PG 17:1_18:1

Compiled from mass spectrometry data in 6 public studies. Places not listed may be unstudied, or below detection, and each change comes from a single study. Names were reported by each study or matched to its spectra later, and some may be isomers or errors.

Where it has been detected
- feces (Homo sapiens); 1 study
- MIA PaCa-2 cells (Homo sapiens); 1 study
- Hep3B cells (Homo sapiens); 1 study
- RCC4 cells (Homo sapiens); 1 study
- liver (Mus musculus); 1 study
- liver tumor (Mus musculus); 1 study
- cultured cells (Mycoplasma mycoides); 1 study